## Acyl-CoA-binding protein (JEQ12_009677) in Ovis aries

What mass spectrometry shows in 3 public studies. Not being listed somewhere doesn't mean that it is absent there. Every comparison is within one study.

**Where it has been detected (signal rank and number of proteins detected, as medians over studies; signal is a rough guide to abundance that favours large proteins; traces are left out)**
lymphatic muscle cells [rank 140 of 770 (1 study)]
sperm [rank 140 of 580 (1 study)]

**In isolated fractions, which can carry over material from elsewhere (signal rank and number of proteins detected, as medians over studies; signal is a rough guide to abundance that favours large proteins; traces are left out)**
amniotic epithelial cells, microvesicle-depleted culture medium [rank 370 of 2100 (1 study)]